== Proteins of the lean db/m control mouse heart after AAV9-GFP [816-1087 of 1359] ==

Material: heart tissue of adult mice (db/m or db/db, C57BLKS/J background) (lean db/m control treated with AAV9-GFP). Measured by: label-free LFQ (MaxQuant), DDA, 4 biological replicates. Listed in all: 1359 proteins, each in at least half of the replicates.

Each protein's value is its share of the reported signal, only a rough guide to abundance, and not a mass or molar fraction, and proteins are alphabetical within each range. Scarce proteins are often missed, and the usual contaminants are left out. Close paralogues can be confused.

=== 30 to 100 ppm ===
A1bg; Abcb8; Abcd3; Abracl; Acaa1a/Acaa1b; Acacb; Acly; Aco1; Acp1; Acp6; Acsf2; Acy3; Adrm1; Adsl; Afg1l; Agk; Aimp2; Akap12; Alad; Aldh7a1; Aldh9a1; Ambp; Ank1; Ank2; Anxa3; Ap1b1; Ap2b1; Ap2m1; Apeh.
Arl6ip5; Atad1; Atad3a; Atp1a2/Atp1a3; Atp2b1; Bag6; Bgn; Blvra; Bphl; Bpnt1; Btf3l4; Bzw2; Cacna2d1; Calu; Cand2; Caprin1; Capza2; Cav3; Cct3; Cct4; Cdc37; Cdc42; Cdv3; Cfb; Clic1; Clic5; Cluh; Cnn3; Col15a1.
Comt; Copb2; Cops2; Cops3; Cops8; Coq6; Coq7; Coro1a; Coro1c; Cox7a2l; Cpq; Cse1l; Csnk2b; Cst3; Cttn; Dars1; Ddb1; Ddx1; Ddx3x/Ddx3y/D1Pas1; Denr; Dhdh; Dhrs11; Dhrs7c; Dmac2l; Dnaja4; Dnajc5; Dnpep; Dync1i2; Dync1li1.
Dysf; Efemp1; Eif3i; Eml1; Endog; F2; Fam136a; Fbln1; Fech; Fermt2; Fetub; Flnb; Fus; Fxn; G3bp1; Gcsh; Ggct; Gmpr; Gnas; Gpd2; Gpx3/Gpx5; Gsk3b; Gstz1; H2-K1; Hdgf; Hdlbp; Hebp1; Hhatl; Higd1a.
Hnrnpa1; Hspa12b; Hspb2; Htra2; Iba57; Irgm1; Itga2b; Itih1; Itih2; Itih4; Itpa; Jup; Kif5b; Kpna4; L2hgdh; Lamb2; Limch1; Lims1; Lmcd1; Lnpep; Lpp; Mapt; Mat2a; Mavs; Mcts1; Mdp1; Memo1; Mesd; Mfn1.
Mgll; Mipep; Mpc1; Mrps23; Mtarc2; Mtres1; Mtx1; Mvp; Mylk; Nadk2; Ndufaf2; Ndufv3; Nfs1; Nono; Npr1; Nudc; Nudt2; Oplah; Paics; Palmd; Pam; Pam16; Parva; Pdcd6ip; Pdk1; Pdk4; Pdp1; Pecam1; Perm1.
Pex19; Pfkp; Pgm2; Pgp; Picalm; Pitrm1; Pls3; Pmpca; Podxl; Ppid; Ppp1r12b; Ppp1r2; Ppp1r7; Prep; Prpf19; Prxl2b; Psma3; Psmb3; Psmb6; Psmc3; Psmc4; Psmc6; Psmd1; Psmd2; Psmd3; Psmd6; Psmd8; Ptbp1; Ptges2.
Rab18; Rab21; Rad23a; Rad23b; Rap1b; Rars1; Rdh14; Rdx; Rpl17; Rpl18; Rpl3; Rps2; Rps6; Rps7; Rras2; Rrbp1; Rtcb; Rtn4; Rtn4ip1; Sar1b; Sars1; Sccpdh; Sdr39u1; Sec13; Sec22b; Serbp1; Serpinb6b; Serpinc1; Serpinf2.
Serpinh1; Sgcd; Sh3bgrl3; Shmt2; Slc12a7; Slc25a22; Slc2a4; Snta1; Spta1; Sptb; Srsf1; Srsf2; Stat1; Stat3; Stom; Strap; Suox; Syncrip; Sypl1; Tango2; Tardbp; Tfam; Tfg; Tha1; Tigar; Timmdc1; Tiprl; Tmed10; Tmem143.
Tom1; Tomm40; Tst; Twf2; Uchl3; Unc45b; Uso1; Vapa; Vtn; Vwa5a; Xdh.